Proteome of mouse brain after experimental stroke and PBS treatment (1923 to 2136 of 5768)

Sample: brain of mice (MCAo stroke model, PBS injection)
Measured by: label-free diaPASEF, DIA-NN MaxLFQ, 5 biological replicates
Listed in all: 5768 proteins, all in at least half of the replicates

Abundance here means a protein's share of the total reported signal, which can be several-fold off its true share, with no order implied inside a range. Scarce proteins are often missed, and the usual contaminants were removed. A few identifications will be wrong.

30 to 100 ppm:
Gene	Description
Acrbp	Acrosin-binding protein
Acsf2	Medium-chain acyl-CoA ligase ACSF2, mitochondrial
Acss1	Acetyl-coenzyme A synthetase 2-like, mitochondrial
Actr10	Actin-related protein 10
Adgrl3	Adhesion G protein-coupled receptor L3
Agap3	Arf-GAP with GTPase, ANK repeat and PH domain-containing protein 3
Ago1	Protein argonaute-1
Ak5	Adenylate kinase isoenzyme 5
Akap5	A-kinase anchor protein 5
Ankh	Mineralization regulator ANKH
Apex1	DNA repair nuclease/redox regulator APEX1
Api5	Apoptosis inhibitor 5
Arc	Activity-regulated cytoskeleton-associated protein
Arf6	ADP-ribosylation factor 6
Arfip2	Arfaptin-2
Arhgap26	Rho GTPase-activating protein 26
Arhgap35	Rho GTPase-activating protein 35
Arhgap44	Rho GTPase-activating protein 44
Arhgdib	Rho GDP-dissociation inhibitor 2
Arhgef11	Rho guanine nucleotide exchange factor (GEF) 11
Arih1	E3 ubiquitin-protein ligase ARIH1
Arl3	ADP-ribosylation factor-like protein 3
Ass1	Argininosuccinate synthase
Astn1	Astrotactin-1
Atp13a1	Endoplasmic reticulum transmembrane helix translocase
Atxn10	Ataxin-10
Blvra	Biliverdin reductase A
Calu	Calumenin
Camk1	Calcium/calmodulin-dependent protein kinase type 1
Cars1	Cysteine--tRNA ligase, cytoplasmic
Ccdc127	Coiled-coil domain-containing protein 127
Ccdc47	PAT complex subunit CCDC47
Cdc5l	Cell division cycle 5-like protein
Cep170b	Centrosomal protein of 170 kDa protein B
Chid1	Chitinase domain-containing protein 1
Clasp2	CLIP-associating protein 2
Clip1	CAP-Gly domain-containing linker protein 1
Clvs1	Clavesin-1
Cnn3	Calponin-3
Cnr1	Cannabinoid receptor 1
Col4a2	Collagen alpha-2(IV) chain
Cse1l	Exportin-2
Cul4b	Cullin-4B
Dab2ip	Disabled homolog 2-interacting protein
Dbi	Acyl-CoA-binding protein
Dcaf11	DDB1- and CUL4-associated factor 11
Dcaf7	DDB1- and CUL4-associated factor 7
Dcakd	Dephospho-CoA kinase domain-containing protein
Dcun1d1	DCN1-like protein 1
Ddx3x	ATP-dependent RNA helicase DDX3X
Dennd4b	DENN domain-containing protein 4B
Dgkg	Diacylglycerol kinase gamma
Dhdh	Trans-1,2-dihydrobenzene-1,2-diol dehydrogenase
Dlgap4	Disks large-associated protein 4
Dnaja3	DnaJ homolog subfamily A member 3, mitochondrial
Doc2a	Double C2-like domain-containing protein alpha
Dynll2	Dynein light chain 2, cytoplasmic
Echdc3	Enoyl-CoA hydratase domain-containing protein 3, mitochondrial
Eif1/Eif1b	Eukaryotic translation initiation factor 1
Eif2s1	Eukaryotic translation initiation factor 2 subunit 1
Eif3f	Eukaryotic translation initiation factor 3 subunit F
Eif4g1	Eukaryotic translation initiation factor 4 gamma 1
Eipr1	EARP and GARP complex-interacting protein 1
Elp5	Elongator complex protein 5
Emb	Embigin
Emd	Emerin
Eml2	Echinoderm microtubule-associated protein-like 2
Exoc1	Exocyst complex component 1
Faf2	FAS-associated factor 2
Fam81a	Protein FAM81A
Flna	Filamin-A
Fry	Protein furry homolog
Fus	RNA-binding protein FUS
Gaa	Lysosomal alpha-glucosidase
Gabbr1	Gamma-aminobutyric acid type B receptor subunit 1
Galk2	N-acetylgalactosamine kinase
Gga1	ADP-ribosylation factor-binding protein GGA1
Gmpr2	GMP reductase 2
Grm8	Metabotropic glutamate receptor 8
Gss	Glutathione synthetase
Gtf2i	General transcription factor II-I
Guk1	Guanylate kinase
H1-5	Histone H1.5
Hnrnpf	Heterogeneous nuclear ribonucleoprotein F
Hpcal4	Hippocalcin-like protein 4
Hspb1	Heat shock protein beta-1
Ide	Insulin-degrading enzyme
Ilkap	Integrin-linked kinase-associated serine/threonine phosphatase 2C
Impdh2	Inosine-5'-monophosphate dehydrogenase 2
Kcna1	Potassium voltage-gated channel subfamily A member 1
Kcnma1	Calcium-activated potassium channel subunit alpha-1
Kcnq2	Potassium voltage-gated channel subfamily KQT member 2
Klhl22	Kelch-like protein 22
Lars1	Leucine--tRNA ligase, cytoplasmic
Lman1	Protein ERGIC-53
Lsm8	U6 snRNA-associated Sm-like protein LSm8
Map1s	Microtubule-associated protein 1S
Map6d1	MAP6 domain-containing protein 1
Map9	Microtubule-associated protein 9
Mkrn2	E3 ubiquitin-protein ligase makorin-2
Mmut	Methylmalonyl-CoA mutase, mitochondrial
Mrps22	Small ribosomal subunit protein mS22
Mtco1	Cytochrome c oxidase subunit 1
Mtdh	Protein LYRIC
Mul1	Mitochondrial ubiquitin ligase activator of NFKB 1
Myg1	MYG1 exonuclease
Myh11	Myosin-11
Myl9	Myosin regulatory light polypeptide 9
Nars2	Asparaginyl-tRNA synthetase
Ndufb9	NADH dehydrogenase [ubiquinone] 1 beta subcomplex subunit 9
Nid2	Nidogen-2
Nlgn2	Neuroligin-2
Nt5c3a	Cytosolic 5'-nucleotidase 3A
Ntrk3	NT-3 growth factor receptor
Nudt21	Cleavage and polyadenylation specificity factor subunit 5
Nup155	Nuclear pore complex protein Nup155
Ociad1	OCIA domain-containing protein 1
Ocrl	Inositol polyphosphate 5-phosphatase OCRL
Oga	Protein O-GlcNAcase
Oxsr1	Serine/threonine-protein kinase OSR1
Pacs2	Phosphofurin acidic cluster sorting protein 2
Pak5	Serine/threonine-protein kinase PAK 5
Pcyox1	Prenylcysteine oxidase 1
Pdk1	[Pyruvate dehydrogenase (acetyl-transferring)] kinase isozyme 1, mitochondrial
Pdp1	[Pyruvate dehydrogenase [acetyl-transferring]]-phosphatase 1, mitochondrial
Pgam5	Serine/threonine-protein phosphatase PGAM5, mitochondrial
Pgs1	CDP-diacylglycerol--glycerol-3-phosphate 3-phosphatidyltransferase, mitochondrial
Pkn3	Serine/threonine-protein kinase N3
Plch2	1-phosphatidylinositol 4,5-bisphosphate phosphodiesterase eta-2
Plcl2	Inactive phospholipase C-like protein 2
Plxnb2	Plexin-B2
Pmpca	Mitochondrial-processing peptidase subunit alpha
Ppfia4	Liprin-alpha 4
Ppox	Protoporphyrinogen oxidase
Ppp1r12a	Protein phosphatase 1 regulatory subunit 12A
Ppp2r5e	Serine/threonine-protein phosphatase 2A 56 kDa regulatory subunit epsilon isoform
Ppp6c	Serine/threonine-protein phosphatase 6 catalytic subunit
Preb	Guanine nucleotide-exchange factor SEC12
Prex2	Phosphatidylinositol 3,4,5-trisphosphate-dependent Rac exchanger 2 protein
Prkra	Interferon-inducible double-stranded RNA-dependent protein kinase activator A
Prrt1	Proline-rich transmembrane protein 1
Psap	Prosaposin
Psma2	Proteasome subunit alpha type-2
Psmd12	26S proteasome non-ATPase regulatory subunit 12
Ptges2	Prostaglandin E synthase 2
Ptgr3	Prostaglandin reductase-3
Ptk2b	Protein-tyrosine kinase 2-beta
Ptpa	Serine/threonine-protein phosphatase 2A activator
Ptprs	Receptor-type tyrosine-protein phosphatase S
Ralgapb	Ral GTPase-activating protein subunit beta
Ralyl	RNA-binding Raly-like protein
Rasal2	RAS protein activator like 2
Rasgrf1	Ras-specific guanine nucleotide-releasing factor 1
Rbbp4/Rbbp7	Histone-binding protein RBBP4
Rdh12	Retinol dehydrogenase 12
Rdx	Radixin
Reep2	Receptor expression-enhancing protein 2
Rgs6	Regulator of G-protein signaling 6
Ric8a	Chaperone Ric-8A
Rnf214	RING finger protein 214
Rnmt	mRNA cap guanine-N(7) methyltransferase
Rpl30	Large ribosomal subunit protein eL30
RTRAF	RNA transcription, translation and transport factor protein
Ruvbl1	RuvB-like 1
Sacs	Sacsin
Scrn3	Secernin-3
Sdf2	Stromal cell-derived factor 2
Sec24b	Sec24 related gene family, member B (S. cerevisiae)
Sez6l	Seizure 6-like protein
Sf3a3	Splicing factor 3A subunit 3
Sf3b3	Splicing factor 3B subunit 3
Shank1	SH3 and multiple ankyrin repeat domains protein 1
Slc24a2	Sodium/potassium/calcium exchanger 2
Slc25a20	Mitochondrial carnitine/acylcarnitine carrier protein
Slc30a3	Probable proton-coupled zinc antiporter SLC30A3
Smarcc2	SWI/SNF complex subunit SMARCC2
Smurf1	E3 ubiquitin-protein ligase SMURF1
Snrpa	U1 small nuclear ribonucleoprotein A
Snta1	Alpha-1-syntrophin
Src	Proto-oncogene tyrosine-protein kinase Src
St13	Hsc70-interacting protein
Stxbp5	Syntaxin-binding protein 5
Stxbp6	Syntaxin-binding protein 6
Tars3	Threonine--tRNA ligase 2, cytoplasmic
Tbc1d10b	TBC1 domain family member 10B
Tfg	TFG protein
Tfrc	Transferrin receptor protein 1
Tjp1	Tight junction protein 1
Tmed9	Transmembrane emp24 domain-containing protein 9
Tmem63b	Mechanosensitive cation channel TMEM63B
Tnc	Tenascin
Tomm34	Mitochondrial import receptor subunit TOM34
Top1	DNA topoisomerase 1
Tpd52l2	Tumor protein D54
Trappc3	Trafficking protein particle complex subunit 3
Trim9	E3 ubiquitin-protein ligase TRIM9
Ttr	Transthyretin
Tuba8	Tubulin alpha-8 chain
Tusc3	Dolichyl-diphosphooligosaccharide--protein glycosyltransferase subunit TUSC3
Twf2	Twinfilin-2
U2af1	Splicing factor U2AF 35 kDa subunit
Vipas39	Spermatogenesis-defective protein 39 homolog
Vmp1	Vacuole membrane protein 1
Vps51	Vacuolar protein sorting-associated protein 51 homolog
Vti1b	Vesicle transport through interaction with t-SNAREs homolog 1B
Wasl	Actin nucleation-promoting factor WASL
Wdr26	WD repeat-containing protein 26
Wdr44	WD repeat-containing protein 44
Wdr54	WD repeat-containing protein 54
Wfs1	Wolframin
Wipf2	WAS/WASL-interacting protein family member 2
Wrnip1	ATPase WRNIP1
Ythdf1/Ythdf3	YTH domain-containing family protein 1
Ythdf3	YTH domain-containing family protein 3